Title: Blood plasma proteome of female pink salmon (Oncorhynchus gorbuscha) caught in the White Sea before spawning (rows 1–270 of 541)

Blood plasma was taken from adult female pink salmon caught at sea in the White Sea during their pre-spawning migration toward the Indera River. The fish were held briefly in seawater tanks and anaesthetised with clove oil before blood was drawn. Plasma proteins were digested with trypsin and measured by label-free mass spectrometry, with identifications matched to related Oncorhynchus species.

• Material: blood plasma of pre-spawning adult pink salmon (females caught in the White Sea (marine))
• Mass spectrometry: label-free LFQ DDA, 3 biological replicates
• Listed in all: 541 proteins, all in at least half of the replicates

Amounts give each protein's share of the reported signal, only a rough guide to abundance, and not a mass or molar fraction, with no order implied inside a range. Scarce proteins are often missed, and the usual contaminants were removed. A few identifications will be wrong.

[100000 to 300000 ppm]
• A0A059PXT8 (Vitellogenin As)

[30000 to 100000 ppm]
• ALB (Albumin domain-containing protein)
• apoa-i-1 (Apolipoprotein A-I-1)
• LOC118939581 (Complement C3)
• Tf (Serotransferrin)

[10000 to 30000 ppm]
• A0A8C7UTJ2 (Uncharacterized protein)
• A0A8C8EYK8 (Apolipoprotein A-II)
• antiprot1 (Serpin domain-containing protein)
• apoa2 (Apolipoprotein A-II)
• c5 (Complement C5)
• fga (Fibrinogen alpha chain)
• fgb (Fibrinogen beta chain)
• GSONMT00028285001 (Cystatin kininogen-type domain-containing protein)
• GSONMT00078608001 (Apolipoprotein A-Ib)
• HBB4 (Hemoglobin subunit beta-4)
• LOC100135850 (Sex hormone-binding globulin)
• LOC109876465 (Fibronectin-like)
• LOC109880643 (Hemopexin-like)
• LOC109885619 (Prothrombin-like)
• LOC109890580 (Hemopexin)
• LOC109893409 (Hemoglobin subunit beta-1)
• LOC109901135 (Fibrinogen gamma chain)
• LOC109909041 (Alpha-2-macroglobulin)
• LOC112218644 (Zona pellucida sperm-binding protein 3-like)
• LOC116368092 (Phosvitin)

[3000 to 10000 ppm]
• A0A2Z5TMS0 (Choriogenin H beta)
• A0A8C7KKX7 (Immunoglobulin C1-set domain-containing protein)
• A0A8C7MMI7 (Thyroxine-binding globulin)
• A0A8C7N3A1 (B30.2/SPRY domain-containing protein)
• A0A8C7TJ43 (Uncharacterized protein)
• A0A8C7VX58 (Complement factor D (adipsin))
• A5H0J9 (Serum albumin)
• ahsg1 (Cystatin fetuin-A-type domain-containing protein)
• apoeb (Apolipoprotein Eb)
• APOH (Apolipoprotein H)
• B7XGC4 (Vitellogenin)
• c1 (C1 inhibitor)
• c9 (Complement component C9)
• cp (Ceruloplasmin)
• GSONMT00000420001 (Cystein proteinase inhibitor protein salarin)
• ITIH3 (Inter-alpha-trypsin inhibitor heavy chain H3-like)
• LOC109866507 (Plasminogen)
• LOC109877646 (Venom factor)
• LOC109882667 (Histidine-rich glycoprotein)
• LOC109885256 (Complement C4-like)
• LOC109885554 (Serum albumin 2)
• LOC109889078 (Antithrombin-III-like)
• LOC109889906 (Complement C3)
• LOC109891878 (Heme-binding protein 2-like)
• LOC109893415 (Hemoglobin subunit alpha-4-like)
• LOC109902186 (C-type lectin domain family 4 member E)
• LOC109902850 (Uncharacterized protein)
• LOC109905641 (Complement C4-B)
• LOC1105 (Catechol-O-methyltransferase domain containing 1)
• LOC110506425 (Haptoglobin-like)
• LOC112231661 (Complement C3-like)
• P79825 (Hemopexin)
• Q9PRH5 (Serotransferrin)
• U3LZU0 (Vitellogenin C)

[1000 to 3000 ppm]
• A0A8C7FI43 (Complement C3)
• A0A8C7FKX9 (Ig-like domain-containing protein)
• A0A8C7GA64 (Coagulation factor X)
• A0A8C7NFP6 (Uncharacterized protein)
• A0A8C7P796 (LRRCT domain-containing protein)
• A0A8C7SU96 (Choriogenin H alpha)
• A0A8C7UWT4 (Alpha-2-macroglobulin-like)
• A0A8C7W1W0 (Inter-alpha-trypsin inhibitor heavy chain 2)
• A0A8C8FVQ8 (Uncharacterized protein)
• A0A8C8H9Q1 (C3/C5 convertase)
• A0A8C8HGK3 (Alpha-1-microglobulin/bikunin precursor)
• A0A8C8MNM7 (Mechanistic target of rapamycin kinase)
• AGT (Angiotensinogen)
• B-actin (Actin beta)
• B0YPD2 (Zona pellucida sperm-binding protein 3)
• c6 (Complement component C6)
• C8A (Complement C8 alpha chain)
• c8b (Complement C8 beta chain)
• CFI (Complement factor I)
• eno3 (Enolase 3)
• ENPP2 (Ectonucleotide pyrophosphatase/phosphodiesterase family member 2-like)
• GSONMT00012667001 (SERPIN domain-containing protein)
• GSONMT00061490001 (Uncharacterized protein)
• GSONMT00063893001 (Ig-like domain-containing protein)
• GSONMT00068494001 (Carboxylesterase 3)
• habp2 (Hyaluronan binding protein 2)
• HBA4 (Hemoglobin subunit alpha-4)
• HBB1 (Hemoglobin subunit beta-1)
• LECT2 (Leukocyte cell-derived chemotaxin 2)
• leg1 (Protein LEG1 homolog)
• LOC100136131 (Complement factor H)
• LOC109872652 (Alpha-2-antiplasmin)
• LOC109875961 (N-acetylmuramoyl-L-alanine amidase)
• LOC109883253 (Complement component C7)
• LOC109889424 (Zona pellucida sperm-binding protein 4)
• LOC109890881 (Hepatocyte growth factor-like protein)
• LOC109906605 (Calcium/calmodulin-dependent protein kinase type II delta chain)
• LOC109909044 (Alpha-2-macroglobulin-like protein 1)
• LOC109910066 (Saxitoxin and tetrodotoxin-binding protein 2)
• LOC11049989 (Lumican)
• LOC110521575 (Sulfhydryl oxidase 1-like)
• LOC110534351 (Ecto-ADP-ribosyltransferase 4-like)
• LOC112214409 (L-lactate dehydrogenase B chain-like)
• LOC112215456 (Lipocalin-like)
• LOC112232890 (Apolipoprotein B-100-like)
• LOC112250696 (Antithrombin-III-like)
• LOC112260520 (Phosvitin)
• MFAP4 (Microfibril associated protein 4)
• prg4 (Proteoglycan 4)
• proc (Protein C, inactivator of coagulation factors Va and VIIIa)
• rbp2 (Retinol-binding protein 2)
• serpind1 (Serpin family D member 1)

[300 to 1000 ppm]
• A0A060ZB00 (Ig-like domain-containing protein)
• A0A8C7CDZ2 (Cerebellin 6)
• A0A8C7DIK6 (Ig-like domain-containing protein)
• A0A8C7FWB4 (F5/8 type C domain-containing protein)
• A0A8C7H3T3 (Latexin)
• A0A8C7KL36 (von Willebrand factor)
• A0A8C7LA27 (Cathepsin propeptide inhibitor domain-containing protein)
• A0A8C7PXB3 (Coagulation factor XIII, A1 polypeptide a, tandem duplicate 1)
• A0A8C7TCF8 (Alpha-macroglobulin receptor-binding domain-containing protein)
• A0A8C7U7L7 (Complement component 4)
• A0A8C7U8H5 (Alpha-2-macroglobulin-like protein 1)
• A0A8C8C0Q6 (Fibrinogen gamma chain)
• A0A8C8C741 (Uncharacterized protein)
• A0A8C8C9X3 (Serpin domain-containing protein)
• A0A8C8CY59 (Triosephosphate isomerase 1b)
• A0A8C8DD18 (Ig-like domain-containing protein)
• A0A8C8DDH2 (Ig-like domain-containing protein)
• A0A8C8EHB9 (Inositol 1,4,5-trisphosphate receptor, type 1b)
• A0A8C8FBA8 (Tousled-like kinase 1b)
• A0A8C8H7D0 (Ceruloplasmin)
• A0A8C8HXA8 (Serpin domain-containing protein)
• A0A8C8JYC9 (Uncharacterized protein)
• A0A8C8LMI8 (Glutathione peroxidase 3)
• A2ML1 (Alpha-2-macroglobulin-like protein 1)
• ALDOA (Fructose-bisphosphate aldolase A-like)
• APOB (Apolipoprotein B-100-like)
• B0YPD1 (Choriogenin H beta)
• BFC2-B (Complement factor B/C2-B)
• c1r/c1s (complement subcomponent C1r)
• c4 (Complement C4)
• c7 (Complement C7)
• CTSS (Cathepsin S-like)
• GSONMT00010309001 (Sushi domain-containing protein)
• GSONMT00013316001 (Actin-depolymerizing factor)
• GSONMT00016593001 (GLOBIN domain-containing protein)
• GSONMT00017464001 (Cadherin domain-containing protein)
• GSONMT00018332001 (C1q domain-containing protein)
• GSONMT00020964001 (SMB domain-containing protein)
• GSONMT00021275001 (Uncharacterized protein)
• GSONMT00027821001 (Christmas factor)
• GSONMT00031688001 (A2M_recep domain-containing protein)
• GSONMT00035051001 (Ig-like domain-containing protein)
• GSONMT00035724001 (Ig-like domain-containing protein)
• GSONMT00053002001 (Ig-like domain-containing protein)
• GSONMT00053047001 (Plastin-2)
• GSONMT00059992001 (Hcy-binding domain-containing protein)
• GSONMT00062425001 (Cystatin fetuin-A-type domain-containing protein)
• GSONMT00068091001 (LRRCT domain-containing protein)
• GSONMT00077770001 (Cystatin domain-containing protein)
• GSONMT00079496001 (DUF4430 domain-containing protein)
• LOC100135970 (Toxin-1)
• LOC100136296 (GLOBIN domain-containing protein)
• LOC100136612 (Hemopexin)
• LOC109867165 (Olfactomedin-4)
• LOC109871899 (Pancreatic alpha-amylase)
• LOC109879517 (Nothepsin)
• LOC109882988 (Filamin-A-like)
• LOC109883116 (Glyceraldehyde-3-phosphate dehydrogenase)
• LOC109885003 (Malate dehydrogenase, cytoplasmic)
• LOC109890997 (Inter-alpha-trypsin inhibitor heavy chain H3-like)
• LOC109891434 (Phospholipid transfer protein)
• LOC109892888 (Creatine kinase M-type-like)
• LOC109893270 (Nucleoside diphosphate kinase)
• LOC109898191 (Vitellogenin)
• LOC109899768 (Si:ch1073-126c3.2)
• LOC109901090 (Plasma protease C1 inhibitor-like)
• LOC109902885 (Complement factor H-like)
• LOC109908388 (Alpha-enolase)
• LOC110500457 (Coagulation factor XIII, A1 polypeptide b)
• LOC110502557 (Uncharacterized protein)
• LOC110503678 (Transgelin)
• LOC110504952 (Coagulation factor IXa)
• LOC110509015 (Complement factor H-like)
• LOC110517348 (Complement C3-like)
• LOC110535543 (Integrin beta-1-like)
• LOC110538201 (Complement C1q-like protein 2)
• LOC112225314 (Coagulation factor V-like)
• LOC112226089 (Hemoglobin subunit beta-like)
• LOC112227796 (Cytosolic non-specific dipeptidase-like)
• LOC112246089 (Complement C3-like)
• LOC112251397 (Sushi domain-containing protein)
• ptgds (Prostaglandine D synthase)
• TAFA1 (Ribonuclease A-domain domain-containing protein)
• thbs4b (Thrombospondin-4b)
• zgc:153913 (LRRCT domain-containing protein)

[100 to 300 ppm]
• A0A060WBS1 (Titin)
• A0A060X087 (Ig-like domain-containing protein)
• A0A060YU26 (Ig-like domain-containing protein)
• A0A8C7I1A9 (C1q domain-containing protein)
• A0A8C7JL44 (Histone H4)
• A0A8C7MPL5 (Histone H2B)
• A0A8C7MXF0 (Immunoglobulin heavy variable 6-1)
• A0A8C7NA37 (L-methionine (R)-S-oxide reductase)
• A0A8C7NK04 (Ig-like domain-containing protein)
• A0A8C7Q1F5 (Coagulation factor XIII, A1 polypeptide a, tandem duplicate 1)
• A0A8C8CHU3 (Ig-like domain-containing protein)
• A0A8C8EG53 (Apolipoprotein M)
• A0A8C8ENQ3 (GRIP and coiled-coil domain containing 1)
• A0A8C8EV29 (Phosphorylase, glycogen, muscle A)
• A0A8C8F021 (Apolipoprotein F)
• A0A8C8HVH3 (Integrin, beta 1a)
• A0A8C8IHC6 (Protein Z, vitamin K-dependent plasma glycoprotein a)
• A0A8C8JG69 (Pentraxin (PTX) domain-containing protein)
• A0A8C8JYI3 (Uncharacterized protein)
• A2M (Alpha-2-macroglobulin-like)
• adamts13 (ADAM metallopeptidase with thrombospondin type 1 motif 13)
• ahcy (Adenosylhomocysteinase)
• C3 (Anaphylatoxin-like domain-containing protein)
• cetp (Cholesteryl ester transfer protein)
• CNDP2 (Carnosine dipeptidase 2)
• GSONMT00012332001 (Uncharacterized protein)
• GSONMT00032826001 (Ig-like domain-containing protein)
• GSONMT00051656001 (MACPF domain-containing protein)
• GSONMT00052017001 (Apolipoprotein M)
• GSONMT00057219001 (CD59 glycoprotein-like)
• GSONMT00065826001 (Bulb-type lectin domain-containing protein)
• GSONMT00070223001 (Collagen alpha-3(VI) chain)
• GSONMT00073683001 (Carbonic anhydrase)
• LOC100653464 (Complement factor B/C2)
• LOC109864473 (Uncharacterized protein)
• LOC109867509 (Fibulin-1)
• LOC109872529 (Creatine kinase M-type)
• LOC109872653 (Serpin domain-containing protein)
• LOC109873936 (Complement C1q subcomponent subunit A-like)
• LOC109877512 (Immunoglobulin lambda-1 light chain)
• LOC109877997 (Basement membrane-specific heparan sulfate proteoglycan core protein)
• LOC109884269 (Pyruvate kinase PKM-like)
• LOC109886448 (B-cadherin-like)
• LOC109892399 (Thrombospondin-4-B-like)
• LOC109892593 (Moesin a)
• LOC109893829 (Bifunctional epoxide hydrolase 2-like)
• LOC109896219 (Uncharacterized LOC109896219)
• LOC109898363 (Nucleoside diphosphate kinase A)
• LOC109898478 (Insulin-like growth factor-binding protein complex acid labile subunit)
• LOC109900519 (Complement C1q-like protein 2)
• LOC109902322 (Nardilysin b (N-arginine dibasic convertase))
• LOC109908579 (Biotinidase)
• LOC109908777 (Plexin domain-containing protein 2-like)
• LOC109909020 (Creatine kinase M-type-like)
• LOC110486889 (FZ domain-containing protein)
• LOC110491380 (Actin, aortic smooth muscle-like)
• LOC110495951 (Carboxypeptidase B2-like)
• LOC110496140 (CAP, adenylate cyclase-associated protein 1 (yeast))
• LOC110524468 (Kininogen-1-like)
• LOC110527202 (Vitamin K-dependent protein Z-like)
• LOC110536209 (Putative aminopeptidase W07G4.4)
• LOC112214838 (Complement factor H-like)
• LOC112230398 (Complement C3-like)
• LOC112232819 (Lipocalin-like)
• LOC112252272 (Olfactomedin-4-like)
• LOC112256227 (Saxitoxin and tetrodotoxin-binding protein 1-like)
• LOC112260087 (Acidic mammalian chitinase-like)
• LYZ (Lysozyme)
• PGRP-L2 (Peptidoglycan recognition protein L2)
• plg (Plasminogen)
• Q9DDV9 (Complement component C3-4)
• serpinf2 (Serpin peptidase inhibitor, clade F, member 2)
• SHBGb (Sex hormone-binding globulin beta form)
• SIN3A (Transaldolase 1)

Vitellogenin, the liver-made yolk precursor that maturing females release into the blood, ranks above every classical plasma protein, and the egg-envelope precursors (zona pellucida sperm-binding protein 3-like, choriogenins) are also prominent. Otherwise the list is a typical plasma profile of apolipoproteins, transferrin, complement, albumin, fibrinogens and protease inhibitors. The hemoglobin chains come from red cells, through lysis or carry-over during plasma separation.